## GMFB Glia maturation factor, Salmo salar

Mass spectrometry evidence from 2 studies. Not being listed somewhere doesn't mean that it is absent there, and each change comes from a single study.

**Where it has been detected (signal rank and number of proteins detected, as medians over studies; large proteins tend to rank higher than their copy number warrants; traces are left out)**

  telencephalon | no. 320 of 9700 (1 study)
  optic tectum | no. 340 of 9400 (1 study)
  cerebellum | no. 390 of 9300 (1 study)
  medulla oblongata | no. 430 of 9100 (1 study)
  pituitary gland | no. 1100 of 9400 (1 study)
  skin mucus | no. 420 of 860 (1 study)